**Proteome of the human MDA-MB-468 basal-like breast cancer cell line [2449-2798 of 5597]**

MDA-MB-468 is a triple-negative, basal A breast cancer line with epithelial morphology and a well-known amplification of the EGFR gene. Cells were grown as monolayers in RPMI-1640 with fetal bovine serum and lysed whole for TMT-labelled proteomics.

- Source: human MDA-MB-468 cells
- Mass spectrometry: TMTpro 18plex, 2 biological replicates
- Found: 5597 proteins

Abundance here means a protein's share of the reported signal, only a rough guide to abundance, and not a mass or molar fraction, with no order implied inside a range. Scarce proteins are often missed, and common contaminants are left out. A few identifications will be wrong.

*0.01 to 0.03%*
ABCB6 (ATP-binding cassette sub-family B member 6); ABCF3 (ATP-binding cassette sub-family F member 3); ABHD10 (Palmitoyl-protein thioesterase ABHD10, mitochondrial); ACP2 (Lysosomal acid phosphatase); ACSF3 (Malonate--CoA ligase ACSF3, mitochondrial); ADPGK (ADP-dependent glucokinase); AFG2B (ATPase family gene 2 protein homolog B); AK1 (Adenylate kinase isoenzyme 1); ALAS1 (5-aminolevulinate synthase, non-specific, mitochondrial); ALG8 (Dolichyl pyrophosphate Glc1Man9GlcNAc2 alpha-1,3-glucosyltransferase).
AMPD2 (AMP deaminase 2); ANAPC5 (Anaphase-promoting complex subunit 5); ARF3 (ADP-ribosylation factor 3); ARFIP1 (Arfaptin-1); ARFIP2 (Arfaptin-2); ARHGAP1 (Rho GTPase-activating protein 1); ARHGEF7 (Rho guanine nucleotide exchange factor 7); ARID1A (AT-rich interactive domain-containing protein 1A); ARMC1 (Armadillo repeat-containing protein 1); ARPC1B (Actin-related protein 2/3 complex subunit 1B).
ARPC3 (Actin-related protein 2/3 complex subunit 3); ARPC5L (Actin-related protein 2/3 complex subunit 5-like protein); ARPIN (Arpin); ATP9A (Probable phospholipid-transporting ATPase IIA); BCAM (Basal cell adhesion molecule); BDH1 (D-beta-hydroxybutyrate dehydrogenase, mitochondrial); BRD1 (Bromodomain-containing protein 1); BUD31 (Protein BUD31 homolog); C2CD5 (C2 domain-containing protein 5); C9orf78 (Splicing factor C9orf78).
CBS (Cystathionine beta-synthase); CCDC137 (Coiled-coil domain-containing protein 137); CCNH (Cyclin-H); CCS (Copper chaperone for superoxide dismutase); CD2BP2 (CD2 antigen cytoplasmic tail-binding protein 2); CDC42BPG (Serine/threonine-protein kinase MRCK gamma); CDKAL1 (Threonylcarbamoyladenosine tRNA methylthiotransferase); CENPQ (Centromere protein Q); CHAF1B (Chromatin assembly factor 1 subunit B); CHMP3 (Charged multivesicular body protein 3).
CIT (Citron Rho-interacting kinase); CLPP (ATP-dependent Clp protease proteolytic subunit, mitochondrial); COMMD3 (COMM domain-containing protein 3); DAGLB (Diacylglycerol lipase-beta); DPM1 (Dolichol-phosphate mannosyltransferase subunit 1); DSG2 (Desmoglein-2); DUSP23 (Dual specificity protein phosphatase 23); DUT (Deoxyuridine 5'-triphosphate nucleotidohydrolase, mitochondrial); ECE1 (Endothelin-converting enzyme 1); EHBP1L1 (EH domain-binding protein 1-like protein 1).
EHD2 (EH domain-containing protein 2); EHHADH (Peroxisomal bifunctional enzyme); EIF1 (Eukaryotic translation initiation factor 1); EIF2B2 (Translation initiation factor eIF2B subunit beta); ELOC (Elongin-C); FAM91A1 (Protein FAM91A1); FNBP4 (Formin-binding protein 4); FUBP3 (Far upstream element-binding protein 3); GBA1 (Lysosomal acid glucosylceramidase); GGPS1 (Geranylgeranyl pyrophosphate synthase).
GOLM1 (Golgi membrane protein 1); GRK2 (Beta-adrenergic receptor kinase 1); GTF2E2 (Transcription initiation factor IIE subunit beta); GTF2F1 (General transcription factor IIF subunit 1); GTF2F2 (General transcription factor IIF subunit 2); H3C1 (Histone H3.1); HDGFL2 (Hepatoma-derived growth factor-related protein 2); HDHD3 (Haloacid dehalogenase-like hydrolase domain-containing protein 3); HIP1 (Huntingtin-interacting protein 1); HNRNPLL (Heterogeneous nuclear ribonucleoprotein L-like).
IFT27 (Intraflagellar transport protein 27 homolog); IL18 (Interleukin-18); INPP4B (Inositol polyphosphate 4-phosphatase type II); INTS4 (Integrator complex subunit 4); INTS9 (Integrator complex subunit 9); IRGQ (Immunity-related GTPase family Q protein); JPT2 (Jupiter microtubule associated homolog 2); KDM5C (Lysine-specific demethylase 5C); KIF1C (Kinesin-like protein KIF1C); KIF2A (Kinesin-like protein KIF2A).
KLHDC4 (Kelch domain-containing protein 4); KPNA1 (Importin subunit alpha-5); LAMC1 (Laminin subunit gamma-1); LARP7 (La-related protein 7); LUC7L (Putative RNA-binding protein Luc7-like 1); LUZP1 (Leucine zipper protein 1); MAP2K4 (Dual specificity mitogen-activated protein kinase kinase 4); MAP3K20 (Mitogen-activated protein kinase kinase kinase 20); MAPK14 (Mitogen-activated protein kinase 14); MAU2 (MAU2 chromatid cohesion factor homolog).
METTL15 (12S rRNA N(4)-cytidine methyltransferase METTL15); MGST1 (Microsomal glutathione S-transferase 1); MICALL1 (MICAL-like protein 1); MINPP1 (Multiple inositol polyphosphate phosphatase 1); MKNK1 (MAP kinase-interacting serine/threonine-protein kinase 1); MPI (Mannose-6-phosphate isomerase); MRPL12 (Large ribosomal subunit protein bL12m); MRPL20 (Large ribosomal subunit protein bL20m); MRPL45 (Large ribosomal subunit protein mL45); MTCL2 (Microtubule cross-linking factor 2).
MTHFD2 (Bifunctional methylenetetrahydrofolate dehydrogenase/cyclohydrolase, mitochondrial); MTMR9 (Myotubularin-related protein 9); MUL1 (Mitochondrial ubiquitin ligase activator of NFKB 1); N4BP1 (NEDD4-binding protein 1); NAXD (ATP-dependent (S)-NAD(P)H-hydrate dehydratase); NCOA5 (Nuclear receptor coactivator 5); NDUFA13 (NADH dehydrogenase [ubiquinone] 1 alpha subcomplex subunit 13); NEK7 (Serine/threonine-protein kinase Nek7); NSA2 (Ribosome biogenesis protein NSA2 homolog); NSUN5 (28S rRNA (cytosine-C(5))-methyltransferase).
NTMT1 (N-terminal Xaa-Pro-Lys N-methyltransferase 1); NTPCR (Cancer-related nucleoside-triphosphatase); NUB1 (NEDD8 ultimate buster 1); NUCB2 (Nucleobindin-2); NUCKS1 (Nuclear ubiquitous casein and cyclin-dependent kinase substrate 1); NUDCD3 (NudC domain-containing protein 3); NXF1 (Nuclear RNA export factor 1); OARD1 (ADP-ribose glycohydrolase OARD1); ODR4 (Protein odr-4 homolog); OGFR (Opioid growth factor receptor).
OTUD7B (OTU domain-containing protein 7B); PATJ (InaD-like protein); PEA15 (Astrocytic phosphoprotein PEA-15); PEX16 (Peroxisomal membrane protein PEX16); PFDN1 (Prefoldin subunit 1); PHC2 (Polyhomeotic-like protein 2); PHF14 (PHD finger protein 14); PI4K2A (Phosphatidylinositol 4-kinase type 2-alpha); PKP2 (Plakophilin-2); POLD2 (DNA polymerase delta subunit 2).
POLR1G (DNA-directed RNA polymerase I subunit RPA34); POLR2E (DNA-directed RNA polymerases I, II, and III subunit RPABC1); POLRMT (DNA-directed RNA polymerase, mitochondrial); PPIL1 (Peptidyl-prolyl cis-trans isomerase-like 1); PPP1R10 (Serine/threonine-protein phosphatase 1 regulatory subunit 10); PPP6C (Serine/threonine-protein phosphatase 6 catalytic subunit); PREB (Guanine nucleotide-exchange factor SEC12); PRKACB (cAMP-dependent protein kinase catalytic subunit beta); PRKCI (Protein kinase C iota type); PRPF38A (Pre-mRNA-splicing factor 38A).
PSMG1 (Proteasome assembly chaperone 1); PTK2 (Focal adhesion kinase 1); PYCR1 (Pyrroline-5-carboxylate reductase 1, mitochondrial); RAB1A (Ras-related protein Rab-1A); RABL6 (Rab-like protein 6); RAP1B (Ras-related protein Rap-1b); RBM12B (RNA-binding protein 12B); RBM26 (RNA-binding protein 26); RCN2 (Reticulocalbin-2); REPS1 (RalBP1-associated Eps domain-containing protein 1).
REXO4 (RNA exonuclease 4); RIGI (Antiviral innate immune response receptor RIG-I); RPRD1A (Regulation of nuclear pre-mRNA domain-containing protein 1A); RTF2 (Replication termination factor 2); SCFD2 (Sec1 family domain-containing protein 2); SEC23A (Protein transport protein Sec23A); SETD3 (Actin-histidine N-methyltransferase); SIPA1L3 (Signal-induced proliferation-associated 1-like protein 3); SIRT2 (NAD-dependent protein deacetylase sirtuin-2); SLX9 (Ribosome biogenesis protein SLX9 homolog).
SMARCA4 (SWI/SNF-related matrix-associated actin-dependent regulator of chromatin subfamily A member 4); SNRPE (Small nuclear ribonucleoprotein E); SORL1 (Sortilin-related receptor); SOS1 (Son of sevenless homolog 1); SPCS2 (Signal peptidase complex subunit 2); SPDL1 (Protein Spindly); SPECC1L (Cytospin-A); SQSTM1 (Sequestosome-1); SRFBP1 (Serum response factor-binding protein 1); SRP19 (Signal recognition particle 19 kDa protein).
SSBP1 (Single-stranded DNA-binding protein, mitochondrial); STEEP1 (STING ER exit protein); STOML2 (Stomatin-like protein 2, mitochondrial); STX5 (Syntaxin-5); STX7 (Syntaxin-7); SYNJ2 (Synaptojanin-2); TARS2 (Threonine--tRNA ligase, mitochondrial); TBC1D13 (TBC1 domain family member 13); TBCA (Tubulin-specific chaperone A); TBCB (Tubulin-folding cofactor B).
TDP1 (Tyrosyl-DNA phosphodiesterase 1); TEFM (Transcription elongation factor, mitochondrial); TIMM8B (Mitochondrial import inner membrane translocase subunit Tim8 B); TLK1 (Serine/threonine-protein kinase tousled-like 1); TMBIM6 (Bax inhibitor 1); TMED10 (Transmembrane emp24 domain-containing protein 10); TMED2 (Transmembrane emp24 domain-containing protein 2); TMF1 (TATA element modulatory factor); TOMM34 (Mitochondrial import receptor subunit TOM34); TRIP10 (Cdc42-interacting protein 4).
TSPYL5 (Testis-specific Y-encoded-like protein 5); TYW1 (S-adenosyl-L-methionine-dependent tRNA 4-demethylwyosine synthase TYW1); UBP1 (Upstream-binding protein 1); UBQLN1 (Ubiquilin-1); UBQLN2 (Ubiquilin-2); UBXN7 (UBX domain-containing protein 7); UFC1 (Ubiquitin-fold modifier-conjugating enzyme 1); UQCRB (Cytochrome b-c1 complex subunit 7); VIPAS39 (Spermatogenesis-defective protein 39 homolog); VPS45 (Vacuolar protein sorting-associated protein 45).
WASH2P (WAS protein family homolog 2); WDR12 (Ribosome biogenesis protein WDR12); WDR5 (WD repeat-containing protein 5); XRCC1 (DNA repair protein XRCC1); YARS2 (Tyrosine--tRNA ligase, mitochondrial); ZC3HAV1 (Zinc finger CCCH-type antiviral protein 1); ZMYM3 (Zinc finger MYM-type protein 3); ZNF644 (Zinc finger protein 644); ZYG11B (Protein zyg-11 homolog B); ZZEF1 (Zinc finger ZZ-type and EF-hand domain-containing protein 1).

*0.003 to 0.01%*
ABCB10 (ATP-binding cassette sub-family B member 10, mitochondrial); ABLIM1 (Actin-binding LIM protein 1); ACBD3 (Golgi resident protein GCP60); ACTR8 (Actin-related protein 8); ACYP2 (Acylphosphatase-2); AHR (Aryl hydrocarbon receptor); AK6 (Adenylate kinase isoenzyme 6); AKAP17A (A-kinase anchor protein 17A); ANAPC7 (Anaphase-promoting complex subunit 7); ARHGAP32 (Rho GTPase-activating protein 32); ARMC9 (LisH domain-containing protein ARMC9); ATF7IP (Activating transcription factor 7-interacting protein 1); ATG3 (Ubiquitin-like-conjugating enzyme ATG3); ATG4A (Cysteine protease ATG4A); BNIP1 (Vesicle transport protein SEC20); BRK1 (Protein BRICK1); BUB3 (Mitotic checkpoint protein BUB3); CALB2 (Calretinin); CAMK2D (Calcium/calmodulin-dependent protein kinase type II subunit delta); CAMK2G (Calcium/calmodulin-dependent protein kinase type II subunit gamma); CAP2 (Adenylyl cyclase-associated protein 2); CASP10 (Caspase-10); CASP7 (Caspase-7); CCDC134 (Coiled-coil domain-containing protein 134); CD47 (Leukocyte surface antigen CD47); CDC123 (Translation initiation factor eIF2 assembly protein); CDC27 (Cell division cycle protein 27 homolog); CDK7 (Cyclin-dependent kinase 7).
CEP131 (Centrosomal protein of 131 kDa); CLINT1 (Clathrin interactor 1); CLPB (Mitochondrial disaggregase); CSTB (Cystatin-B); DCAF13 (DDB1- and CUL4-associated factor 13); DCP1A (mRNA-decapping enzyme 1A); DDAH2 (Putative hydrolase DDAH2); DHX38 (Pre-mRNA-splicing factor ATP-dependent RNA helicase PRP16); DLG1 (Disks large homolog 1); DNAAF10 (Dynein axonemal assembly factor 10); DNAJB11 (DnaJ homolog subfamily B member 11); ECD (Protein ecdysoneless homolog); EIF2D (Eukaryotic translation initiation factor 2D); EIF4H (Eukaryotic translation initiation factor 4H); ELOB (Elongin-B); ENO2 (Gamma-enolase); FAM98B (Protein FAM98B); FBXO22 (F-box only protein 22); G3BP2 (Ras GTPase-activating protein-binding protein 2); GATB (Glutamyl-tRNA(Gln) amidotransferase subunit B, mitochondrial); GLB1 (Beta-galactosidase); GLYATL2 (Glycine N-acyltransferase-like protein 2); GM2A (Ganglioside GM2 activator); GRWD1 (Glutamate-rich WD repeat-containing protein 1); GSK3B (Glycogen synthase kinase-3 beta); GTF3C5 (General transcription factor 3C polypeptide 5); HOMER3 (Homer protein homolog 3); IMPA2 (Inositol monophosphatase 2).
IST1 (IST1 homolog); KIAA0319L (Dyslexia-associated protein KIAA0319-like protein); KLC1 (Kinesin light chain 1); KLHL22 (Kelch-like protein 22); LIG4 (DNA ligase 4); LRRC41 (Leucine-rich repeat-containing protein 41); LTV1 (Protein LTV1 homolog); MAP2K2 (Dual specificity mitogen-activated protein kinase kinase 2); MAP3K4 (Mitogen-activated protein kinase kinase kinase 4); MARCKSL1 (MARCKS-related protein); MCCC1 (Methylcrotonoyl-CoA carboxylase subunit alpha, mitochondrial); MED14 (Mediator of RNA polymerase II transcription subunit 14); MIPEP (Mitochondrial intermediate peptidase); MMAB (Corrinoid adenosyltransferase MMAB); MORC3 (MORC family CW-type zinc finger protein 3); MRPL22 (Large ribosomal subunit protein uL22m); MTAP (S-methyl-5'-thioadenosine phosphorylase); NCOR1 (Nuclear receptor corepressor 1); NDUFS7 (NADH dehydrogenase [ubiquinone] iron-sulfur protein 7, mitochondrial); NENF (Neudesin); NHSL1 (NHS-like protein 1); NUBP1 (Cytosolic Fe-S cluster assembly factor NUBP1); NUP58 (Nucleoporin p58/p45); NUP85 (Nuclear pore complex protein Nup85); PACSIN2 (Protein kinase C and casein kinase substrate in neurons protein 2); PIGS (GPI-anchor transamidase component PIGS); PLCB4 (1-phosphatidylinositol 4,5-bisphosphate phosphodiesterase beta-4); PLD3 (5'-3' exonuclease PLD3).
POLB (DNA polymerase beta); PPP1R9B (Neurabin-2); PRIM2 (DNA primase large subunit); PRPS1 (Ribose-phosphate pyrophosphokinase 1); PRPSAP2 (Phosphoribosyl pyrophosphate synthase-associated protein 2); PTCD1 (Pentatricopeptide repeat-containing protein 1, mitochondrial); PYCR2 (Pyrroline-5-carboxylate reductase 2); RAB5A (Ras-related protein Rab-5A); RAD23A (UV excision repair protein RAD23 homolog A); RAI14 (Ankycorbin); RBBP5 (Retinoblastoma-binding protein 5); RBPJ (Recombining binding protein suppressor of hairless); RIOK2 (Serine/threonine-protein kinase RIO2); RIPK1 (Receptor-interacting serine/threonine-protein kinase 1); RMC1 (Regulator of MON1-CCZ1 complex); RMDN1 (Regulator of microtubule dynamics protein 1); RMND5A (E3 ubiquitin-protein transferase RMND5A); RPS6KA3 (Ribosomal protein S6 kinase alpha-3); RUFY1 (RUN and FYVE domain-containing protein 1); SAR1A (Small COPII coat GTPase SAR1A); SDHAF2 (Succinate dehydrogenase assembly factor 2, mitochondrial); SEH1L (Nucleoporin SEH1); SETDB1 (Histone-lysine N-methyltransferase SETDB1); SH3BP1 (SH3 domain-binding protein 1); SH3GLB2 (Endophilin-B2); SHANK2 (SH3 and multiple ankyrin repeat domains protein 2); SLC27A4 (Long-chain fatty acid transport protein 4); SMIM12 (Small integral membrane protein 12).
SMN1 (Survival motor neuron protein); SMNDC1 (Survival of motor neuron-related-splicing factor 30); SNX15 (Sorting nexin-15); SNX27 (Sorting nexin-27); SNX8 (Sorting nexin-8); SPATA20 (Spermatogenesis-associated protein 20); SPTLC2 (Serine palmitoyltransferase 2); STEAP4 (Metalloreductase STEAP4); SUGP1 (SURP and G-patch domain-containing protein 1); SYNE1 (Nesprin-1); TEX30 (Testis-expressed protein 30); TFG (Protein TFG); THYN1 (Thymocyte nuclear protein 1); TIMM13 (Mitochondrial import inner membrane translocase subunit Tim13); TOX4 (TOX high mobility group box family member 4); TPRG1L (Tumor protein p63-regulated gene 1-like protein); TRAF6 (TNF receptor-associated factor 6); TRAPPC6B (Trafficking protein particle complex subunit 6B); TRUB1 (Pseudouridylate synthase TRUB1); TSR2 (Pre-rRNA-processing protein TSR2 homolog); TUBB3 (Tubulin beta-3 chain); USP4 (Ubiquitin carboxyl-terminal hydrolase 4); VPS33B (Vacuolar protein sorting-associated protein 33B); VPS52 (Vacuolar protein sorting-associated protein 52 homolog); WASHC2A (WASH complex subunit 2A); ZMYND8 (MYND-type zinc finger-containing chromatin reader ZMYND8); ZNF207 (BUB3-interacting and GLEBS motif-containing protein ZNF207); ZNF598 (E3 ubiquitin-protein ligase ZNF598).